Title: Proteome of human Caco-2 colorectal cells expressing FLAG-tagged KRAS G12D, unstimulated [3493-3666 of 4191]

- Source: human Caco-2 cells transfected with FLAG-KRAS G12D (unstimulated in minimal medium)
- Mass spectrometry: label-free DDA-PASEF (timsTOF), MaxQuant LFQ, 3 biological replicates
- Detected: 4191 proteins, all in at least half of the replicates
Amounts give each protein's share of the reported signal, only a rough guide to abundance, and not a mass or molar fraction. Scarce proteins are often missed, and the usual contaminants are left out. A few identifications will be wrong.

{"gene_name": "DTX3L", "protein": "E3 ubiquitin-protein ligase DTX3L", "amount (ppm)": 24}
{"gene_name": "CUSTOS", "protein": "Protein CUSTOS", "amount (ppm)": 24}
{"gene_name": "SPAST", "protein": "Spastin", "amount (ppm)": 24}
{"gene_name": "ESS2", "protein": "Splicing factor ESS-2 homolog", "amount (ppm)": 24}
{"gene_name": "PISD", "protein": "Phosphatidylserine decarboxylase proenzyme, mitochondrial", "amount (ppm)": 24}
{"gene_name": "HLA-C", "protein": "HLA class I histocompatibility antigen, C alpha chain", "amount (ppm)": 24}
{"gene_name": "KIF23", "protein": "Kinesin-like protein KIF23", "amount (ppm)": 24}
{"gene_name": "METTL21A", "protein": "Protein N-lysine methyltransferase METTL21A", "amount (ppm)": 24}
{"gene_name": "MRPL37", "protein": "Large ribosomal subunit protein mL37", "amount (ppm)": 24}
{"gene_name": "TDRD7", "protein": "Tudor domain-containing protein 7", "amount (ppm)": 24}
{"gene_name": "SLAIN2", "protein": "SLAIN motif-containing protein 2", "amount (ppm)": 24}
{"gene_name": "NAA20", "protein": "N-alpha-acetyltransferase 20", "amount (ppm)": 24}
{"gene_name": "MLH1", "protein": "DNA mismatch repair protein Mlh1", "amount (ppm)": 24}
{"gene_name": "ERAL1", "protein": "GTPase Era, mitochondrial", "amount (ppm)": 24}
{"gene_name": "ARHGAP28", "protein": "Rho GTPase-activating protein 28", "amount (ppm)": 24}
{"gene_name": "WDR43", "protein": "WD repeat-containing protein 43", "amount (ppm)": 24}
{"gene_name": "FAM114A2", "protein": "Protein FAM114A2", "amount (ppm)": 24}
{"gene_name": "PRKAB1", "protein": "5'-AMP-activated protein kinase subunit beta-1", "amount (ppm)": 24}
{"gene_name": "TSSC4", "protein": "U5 small nuclear ribonucleoprotein TSSC4", "amount (ppm)": 24}
{"gene_name": "MORF4L2", "protein": "Mortality factor 4-like protein 2", "amount (ppm)": 23}
{"gene_name": "PPP1R11", "protein": "E3 ubiquitin-protein ligase PPP1R11", "amount (ppm)": 23}
{"gene_name": "HGH1", "protein": "Protein HGH1 homolog", "amount (ppm)": 23}
{"gene_name": "NCAPG2", "protein": "Condensin-2 complex subunit G2", "amount (ppm)": 23}
{"gene_name": "PRKCA/PRKCB", "protein": "Protein kinase C alpha type", "amount (ppm)": 23}
{"gene_name": "DYSF", "protein": "Dysferlin", "amount (ppm)": 23}
{"gene_name": "NECTIN2", "protein": "Nectin-2", "amount (ppm)": 23}
{"gene_name": "XPA", "protein": "DNA repair protein complementing XP-A cells", "amount (ppm)": 23}
{"gene_name": "DUSP23", "protein": "Dual specificity protein phosphatase 23", "amount (ppm)": 23}
{"gene_name": "RNF113A", "protein": "E3 ubiquitin-protein ligase RNF113A", "amount (ppm)": 23}
{"gene_name": "MAN1B1", "protein": "Endoplasmic reticulum mannosyl-oligosaccharide 1,2-alpha-mannosidase", "amount (ppm)": 23}
{"gene_name": "ERCC6L", "protein": "DNA excision repair protein ERCC-6-like", "amount (ppm)": 23}
{"gene_name": "TRIO", "protein": "Triple functional domain protein", "amount (ppm)": 23}
{"gene_name": "KAT8", "protein": "Histone acetyltransferase KAT8", "amount (ppm)": 23}
{"gene_name": "MID1", "protein": "E3 ubiquitin-protein ligase Midline-1", "amount (ppm)": 23}
{"gene_name": "PLCB1", "protein": "1-phosphatidylinositol 4,5-bisphosphate phosphodiesterase beta-1", "amount (ppm)": 23}
{"gene_name": "EMC8", "protein": "ER membrane protein complex subunit 8", "amount (ppm)": 23}
{"gene_name": "KCMF1", "protein": "E3 ubiquitin-protein ligase KCMF1", "amount (ppm)": 23}
{"gene_name": "RTN4IP1", "protein": "NAD(P)H oxidoreductase RTN4IP1, mitochondrial", "amount (ppm)": 23}
{"gene_name": "HELZ", "protein": "Probable helicase with zinc finger domain", "amount (ppm)": 23}
{"gene_name": "GSDMD", "protein": "Gasdermin-D", "amount (ppm)": 23}
{"gene_name": "PUS10", "protein": "tRNA pseudouridine synthase Pus10", "amount (ppm)": 23}
{"gene_name": "INTS13", "protein": "Integrator complex subunit 13", "amount (ppm)": 23}
{"gene_name": "MRFAP1", "protein": "MORF4 family-associated protein 1", "amount (ppm)": 23}
{"gene_name": "SH2D4A", "protein": "SH2 domain-containing protein 4A", "amount (ppm)": 23}
{"gene_name": "YEATS4", "protein": "YEATS domain-containing protein 4", "amount (ppm)": 23}
{"gene_name": "PPP2R5A", "protein": "Serine/threonine-protein phosphatase 2A 56 kDa regulatory subunit alpha isoform", "amount (ppm)": 23}
{"gene_name": "C9orf78", "protein": "Splicing factor C9orf78", "amount (ppm)": 23}
{"gene_name": "ARHGEF18", "protein": "Rho guanine nucleotide exchange factor 18", "amount (ppm)": 23}
{"gene_name": "ABAT", "protein": "4-aminobutyrate aminotransferase, mitochondrial", "amount (ppm)": 23}
{"gene_name": "SLC4A2", "protein": "Anion exchange protein 2", "amount (ppm)": 23}
{"gene_name": "UBE2G2", "protein": "Ubiquitin-conjugating enzyme E2 G2", "amount (ppm)": 23}
{"gene_name": "STK17B", "protein": "Serine/threonine-protein kinase 17B", "amount (ppm)": 23}
{"gene_name": "FAM114A1", "protein": "Protein NOXP20", "amount (ppm)": 23}
{"gene_name": "TMEM68", "protein": "DGAT1/2-independent enzyme synthesizing storage lipids", "amount (ppm)": 23}
{"gene_name": "VPS53", "protein": "Vacuolar protein sorting-associated protein 53 homolog", "amount (ppm)": 23}
{"gene_name": "TMEM30A", "protein": "Cell cycle control protein 50A", "amount (ppm)": 23}
{"gene_name": "EGLN1", "protein": "Egl nine homolog 1", "amount (ppm)": 23}
{"gene_name": "ERGIC3", "protein": "Endoplasmic reticulum-Golgi intermediate compartment protein 3", "amount (ppm)": 23}
{"gene_name": "TCHH", "protein": "Trichohyalin", "amount (ppm)": 23}
{"gene_name": "B4GALT1", "protein": "Beta-1,4-galactosyltransferase 1", "amount (ppm)": 23}
{"gene_name": "NEK9", "protein": "Serine/threonine-protein kinase Nek9", "amount (ppm)": 23}
{"gene_name": "ZFPL1", "protein": "Zinc finger protein-like 1", "amount (ppm)": 23}
{"gene_name": "METTL16", "protein": "RNA N(6)-adenosine-methyltransferase METTL16", "amount (ppm)": 23}
{"gene_name": "TJP3", "protein": "Tight junction protein ZO-3", "amount (ppm)": 23}
{"gene_name": "CRYZL1", "protein": "Quinone oxidoreductase-like protein 1", "amount (ppm)": 23}
{"gene_name": "GTF3C3", "protein": "General transcription factor 3C polypeptide 3", "amount (ppm)": 23}
{"gene_name": "ANKMY2", "protein": "Ankyrin repeat and MYND domain-containing protein 2", "amount (ppm)": 22}
{"gene_name": "FGD4", "protein": "FYVE, RhoGEF and PH domain-containing protein 4", "amount (ppm)": 22}
{"gene_name": "CCNK", "protein": "Cyclin-K", "amount (ppm)": 22}
{"gene_name": "KIF22", "protein": "Kinesin-like protein KIF22", "amount (ppm)": 22}
{"gene_name": "ZNF326", "protein": "DBIRD complex subunit ZNF326", "amount (ppm)": 22}
{"gene_name": "SCO1", "protein": "Protein SCO1 homolog, mitochondrial", "amount (ppm)": 22}
{"gene_name": "MTCH2", "protein": "Mitochondrial carrier homolog 2", "amount (ppm)": 22}
{"gene_name": "CKAP2", "protein": "Cytoskeleton-associated protein 2", "amount (ppm)": 22}
{"gene_name": "L1RE1", "protein": "LINE-1 retrotransposable element ORF1 protein", "amount (ppm)": 22}
{"gene_name": "PAXIP1", "protein": "PAX-interacting protein 1", "amount (ppm)": 22}
{"gene_name": "POLRMT", "protein": "DNA-directed RNA polymerase, mitochondrial", "amount (ppm)": 22}
{"gene_name": "GSTZ1", "protein": "Maleylacetoacetate isomerase", "amount (ppm)": 22}
{"gene_name": "EXOC6B", "protein": "Exocyst complex component 6B", "amount (ppm)": 22}
{"gene_name": "DYNLL2", "protein": "Dynein light chain 2, cytoplasmic", "amount (ppm)": 22}
{"gene_name": "STAT2", "protein": "Signal transducer and activator of transcription 2", "amount (ppm)": 22}
{"gene_name": "CCS", "protein": "Copper chaperone for superoxide dismutase", "amount (ppm)": 22}
{"gene_name": "GPHN", "protein": "Gephyrin", "amount (ppm)": 22}
{"gene_name": "ZNF574", "protein": "Zinc finger protein 574", "amount (ppm)": 22}
{"gene_name": "ARIH2", "protein": "E3 ubiquitin-protein ligase ARIH2", "amount (ppm)": 22}
{"gene_name": "EML2", "protein": "Echinoderm microtubule-associated protein-like 2", "amount (ppm)": 22}
{"gene_name": "PRUNE1", "protein": "Exopolyphosphatase PRUNE1", "amount (ppm)": 22}
{"gene_name": "TACC3", "protein": "Transforming acidic coiled-coil-containing protein 3", "amount (ppm)": 22}
{"gene_name": "TMEM41A", "protein": "Transmembrane protein 41A", "amount (ppm)": 22}
{"gene_name": "INTS11", "protein": "Integrator complex subunit 11", "amount (ppm)": 22}
{"gene_name": "PITHD1", "protein": "PITH domain-containing protein 1", "amount (ppm)": 22}
{"gene_name": "EFL1", "protein": "Elongation factor-like GTPase 1", "amount (ppm)": 22}
{"gene_name": "PSMB8", "protein": "Proteasome subunit beta type-8", "amount (ppm)": 22}
{"gene_name": "PAK1IP1", "protein": "p21-activated protein kinase-interacting protein 1", "amount (ppm)": 22}
{"gene_name": "AKAP10", "protein": "A-kinase anchor protein 10, mitochondrial", "amount (ppm)": 22}
{"gene_name": "THOC7", "protein": "THO complex subunit 7", "amount (ppm)": 22}
{"gene_name": "QSER1", "protein": "Glutamine and serine-rich protein 1", "amount (ppm)": 22}
{"gene_name": "ARID5B", "protein": "AT-rich interactive domain-containing protein 5B", "amount (ppm)": 22}
{"gene_name": "SPATA20", "protein": "Spermatogenesis-associated protein 20", "amount (ppm)": 22}
{"gene_name": "CCDC86", "protein": "Coiled-coil domain-containing protein 86", "amount (ppm)": 22}
{"gene_name": "SLTM", "protein": "SAFB-like transcription modulator", "amount (ppm)": 22}
{"gene_name": "CD151", "protein": "CD151 antigen", "amount (ppm)": 22}
{"gene_name": "PANX1", "protein": "Pannexin-1", "amount (ppm)": 22}
{"gene_name": "FKBP15", "protein": "FK506-binding protein 15", "amount (ppm)": 22}
{"gene_name": "DENND5B", "protein": "DENN domain-containing protein 5B", "amount (ppm)": 22}
{"gene_name": "MED12", "protein": "Mediator of RNA polymerase II transcription subunit 12", "amount (ppm)": 22}
{"gene_name": "MEAF6", "protein": "Chromatin modification-related protein MEAF6", "amount (ppm)": 22}
{"gene_name": "EEF1A2", "protein": "Elongation factor 1-alpha 2", "amount (ppm)": 22}
{"gene_name": "INTS3", "protein": "Integrator complex subunit 3", "amount (ppm)": 22}
{"gene_name": "GPR89A/GPR89B", "protein": "Golgi pH regulator A", "amount (ppm)": 22}
{"gene_name": "WLS", "protein": "Protein wntless homolog", "amount (ppm)": 22}
{"gene_name": "EXOSC9", "protein": "Exosome complex component RRP45", "amount (ppm)": 22}
{"gene_name": "CPTP", "protein": "Ceramide-1-phosphate transfer protein", "amount (ppm)": 21}
{"gene_name": "GRHL2", "protein": "Grainyhead-like protein 2 homolog", "amount (ppm)": 21}
{"gene_name": "RBM33", "protein": "RNA-binding protein 33", "amount (ppm)": 21}
{"gene_name": "MFAP1", "protein": "Microfibrillar-associated protein 1", "amount (ppm)": 21}
{"gene_name": "TNIK", "protein": "TRAF2 and NCK-interacting protein kinase", "amount (ppm)": 21}
{"gene_name": "NFAT5", "protein": "Nuclear factor of activated T-cells 5", "amount (ppm)": 21}
{"gene_name": "DRAP1", "protein": "Dr1-associated corepressor", "amount (ppm)": 21}
{"gene_name": "ISY1", "protein": "Pre-mRNA-splicing factor ISY1 homolog", "amount (ppm)": 21}
{"gene_name": "LY75", "protein": "Lymphocyte antigen 75", "amount (ppm)": 21}
{"gene_name": "MRPL27", "protein": "Large ribosomal subunit protein bL27m", "amount (ppm)": 21}
{"gene_name": "RETSAT", "protein": "All-trans-retinol 13,14-reductase", "amount (ppm)": 21}
{"gene_name": "ST7", "protein": "Suppressor of tumorigenicity 7 protein", "amount (ppm)": 21}
{"gene_name": "EXOC6", "protein": "Exocyst complex component 6", "amount (ppm)": 21}
{"gene_name": "PDP1", "protein": "[Pyruvate dehydrogenase [acetyl-transferring]]-phosphatase 1, mitochondrial", "amount (ppm)": 21}
{"gene_name": "VIPAS39", "protein": "Spermatogenesis-defective protein 39 homolog", "amount (ppm)": 21}
{"gene_name": "TCP11L1", "protein": "T-complex protein 11-like protein 1", "amount (ppm)": 21}
{"gene_name": "ATG5", "protein": "Autophagy protein 5", "amount (ppm)": 21}
{"gene_name": "SH3BP1", "protein": "SH3 domain-binding protein 1", "amount (ppm)": 21}
{"gene_name": "MAP4K3", "protein": "Mitogen-activated protein kinase kinase kinase kinase 3", "amount (ppm)": 21}
{"gene_name": "ISG15", "protein": "Ubiquitin-like protein ISG15", "amount (ppm)": 21}
{"gene_name": "ADH6", "protein": "Alcohol dehydrogenase 6", "amount (ppm)": 21}
{"gene_name": "MAP3K20", "protein": "Mitogen-activated protein kinase kinase kinase 20", "amount (ppm)": 21}
{"gene_name": "SLMAP", "protein": "Sarcolemmal membrane-associated protein", "amount (ppm)": 21}
{"gene_name": "PRPF39", "protein": "Pre-mRNA-processing factor 39", "amount (ppm)": 21}
{"gene_name": "MRPL9", "protein": "Large ribosomal subunit protein bL9m", "amount (ppm)": 21}
{"gene_name": "SETD7", "protein": "Histone-lysine N-methyltransferase SETD7", "amount (ppm)": 21}
{"gene_name": "ELMO3", "protein": "Engulfment and cell motility protein 3", "amount (ppm)": 21}
{"gene_name": "PRP4K", "protein": "Serine/threonine-protein kinase PRP4 homolog", "amount (ppm)": 21}
{"gene_name": "BASP1", "protein": "Brain acid soluble protein 1", "amount (ppm)": 21}
{"gene_name": "PCM1", "protein": "Pericentriolar material 1 protein", "amount (ppm)": 21}
{"gene_name": "NMT2", "protein": "Glycylpeptide N-tetradecanoyltransferase 2", "amount (ppm)": 21}
{"gene_name": "PHF6", "protein": "PHD finger protein 6", "amount (ppm)": 21}
{"gene_name": "RELCH", "protein": "RAB11-binding protein RELCH", "amount (ppm)": 21}
{"gene_name": "MRPS25", "protein": "Small ribosomal subunit protein mS25", "amount (ppm)": 21}
{"gene_name": "ACP2", "protein": "Lysosomal acid phosphatase", "amount (ppm)": 21}
{"gene_name": "TRIP4", "protein": "Activating signal cointegrator 1", "amount (ppm)": 21}
{"gene_name": "ZNRD2", "protein": "Protein ZNRD2", "amount (ppm)": 21}
{"gene_name": "GABPB1", "protein": "GA-binding protein subunit beta-1", "amount (ppm)": 21}
{"gene_name": "NOM1", "protein": "Nucleolar MIF4G domain-containing protein 1", "amount (ppm)": 21}
{"gene_name": "SUZ12", "protein": "Polycomb protein SUZ12", "amount (ppm)": 21}
{"gene_name": "UBE2L6", "protein": "Ubiquitin/ISG15-conjugating enzyme E2 L6", "amount (ppm)": 21}
{"gene_name": "RRAGD/RRAGC", "protein": "Ras-related GTP-binding protein D", "amount (ppm)": 20}
{"gene_name": "ANAPC1", "protein": "Anaphase-promoting complex subunit 1", "amount (ppm)": 20}
{"gene_name": "DCDC1", "protein": "Doublecortin domain-containing protein 1", "amount (ppm)": 20}
{"gene_name": "PPT2", "protein": "Lysosomal thioesterase PPT2", "amount (ppm)": 20}
{"gene_name": "CD63", "protein": "CD63 antigen", "amount (ppm)": 20}
{"gene_name": "ZNF281", "protein": "Zinc finger protein 281", "amount (ppm)": 20}
{"gene_name": "RLIG1", "protein": "RNA ligase 1", "amount (ppm)": 20}
{"gene_name": "DCAF13", "protein": "DDB1- and CUL4-associated factor 13", "amount (ppm)": 20}
{"gene_name": "GCFC2", "protein": "Intron Large complex component GCFC2", "amount (ppm)": 20}
{"gene_name": "DIAPH3", "protein": "Protein diaphanous homolog 3", "amount (ppm)": 20}
{"gene_name": "LNPK", "protein": "Endoplasmic reticulum junction formation protein lunapark", "amount (ppm)": 20}
{"gene_name": "CTU1", "protein": "Cytoplasmic tRNA 2-thiolation protein 1", "amount (ppm)": 20}
{"gene_name": "FAM98C", "protein": "Protein FAM98C", "amount (ppm)": 20}
{"gene_name": "KYAT3", "protein": "Kynurenine--oxoglutarate transaminase 3", "amount (ppm)": 20}
{"gene_name": "ARHGEF7", "protein": "Rho guanine nucleotide exchange factor 7", "amount (ppm)": 20}
{"gene_name": "YRDC", "protein": "Threonylcarbamoyl-AMP synthase", "amount (ppm)": 20}
{"gene_name": "NUMB", "protein": "Protein numb homolog", "amount (ppm)": 20}
{"gene_name": "SLC30A7", "protein": "Zinc transporter 7", "amount (ppm)": 20}
{"gene_name": "ATP13A1", "protein": "Endoplasmic reticulum transmembrane helix translocase", "amount (ppm)": 20}
{"gene_name": "UEVLD", "protein": "Ubiquitin-conjugating enzyme E2 variant 3", "amount (ppm)": 20}
{"gene_name": "PDLIM2", "protein": "PDZ and LIM domain protein 2", "amount (ppm)": 20}